== CD207, C-type lectin domain family 4 member K, Homo sapiens ==

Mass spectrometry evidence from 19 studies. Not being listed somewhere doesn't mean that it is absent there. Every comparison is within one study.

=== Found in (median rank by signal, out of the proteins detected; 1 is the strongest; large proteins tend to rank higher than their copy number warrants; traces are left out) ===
* iPSC-derived microglia — rank 640 of 6700 (2 studies, 430 to 840)
* epidermis — rank 370 of 1600 (2 studies, 280 to 470)
* stratum corneum — rank 1100 of 3500 (1 study)
* skin — rank 1000 of 2300 (8 studies, middle half 530 to 1600)
* craniopharyngioma — rank 2500 of 5300 (1 study)
* head and neck squamous cell carcinoma tumor — rank 3800 of 9200 (1 study)
* esophagus — rank 3700 of 6000 (1 study)
* melanoma — rank 4100 of 6100 (2 studies, 3200 to 4900)

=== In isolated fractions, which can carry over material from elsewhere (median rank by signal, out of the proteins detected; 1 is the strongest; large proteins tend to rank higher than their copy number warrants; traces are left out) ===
* skin, amyloid fibril extract — rank 140 of 1900 (1 study)

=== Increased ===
* abrocitinib 4 weeks vs before treatment, lesional skin — skin tape strips from adults with moderate-to-severe atopic dermatitis, abrocitinib arm — 2-fold (n=11)

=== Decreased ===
* toxic epidermal necrolysis vs healthy skin — pan-cytokeratin-positive keratinocytes laser-microdissected from FFPE skin biopsies of people — 2.5-fold (n=5)
* squamous cell carcinoma vs adenocarcinoma — early-stage non-small cell lung cancer tumours — 1.5-fold (n=32)
* large cell carcinoma vs adenocarcinoma — early-stage non-small cell lung cancer tumours — 1.7-fold (n=22)
* large cell neuroendocrine carcinoma vs adenocarcinoma — early-stage non-small cell lung cancer tumours — 1.9-fold (n=10)